# SRSF protein kinase 2 (SRPK2) in Chlorocebus sabaeus

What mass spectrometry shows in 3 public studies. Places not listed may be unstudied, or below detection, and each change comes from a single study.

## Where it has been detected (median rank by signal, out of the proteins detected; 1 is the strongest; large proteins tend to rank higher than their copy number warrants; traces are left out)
* COS-7 cells; rank 3200 of 7900 (1 study)
* Vero E6 cells (Chlorocebus sabaeus with Severe acute respiratory syndrome coronavirus 2); rank 3400 of 5300 (2 studies, 2800 to 4000)
* Vero E6 cells; rank 4100 of 6100 (1 study)